Sulfurtransferase (ZMO0327), Zymomonas mobilis

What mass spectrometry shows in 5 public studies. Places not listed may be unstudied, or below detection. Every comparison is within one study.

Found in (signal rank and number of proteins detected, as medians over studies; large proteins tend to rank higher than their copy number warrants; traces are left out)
- cultured cells  #270 of 1500 (5 studies, 240 to 310)

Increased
- cellobiose-adapted growth vs glucose growth — cell pellets of Zymomonas mobilis ZM4 expressing Caulobacter crescentus glycosyl hydrolase GH3 — 2x (n=3)
- cellobiose-adapted growth vs glucose growth — extracellular fraction (culture supernatant) of Zymomonas mobilis ZM4 expressing Caulobacter crescentus glycosyl hydrolase GH3 — 2x (n=3)
- 6 h vs first sample during ammonium-limited shift to N2 fixation — anaerobic minimal-medium cultures of Zymomonas mobilis ZM4 grown on glucose — 1.5x (n=3)
- 0.8 M ethanol vs untreated minimal medium — Zymomonas mobilis ZM4 cultures grown anaerobically — 1.6x (n=3)
- 0.1 M isobutanol vs untreated minimal medium — Zymomonas mobilis ZM4 cultures grown anaerobically — 1.8x (n=4)
- 0.15 M isobutanol vs untreated minimal medium — Zymomonas mobilis ZM4 cultures grown anaerobically — 2.2x (n=4)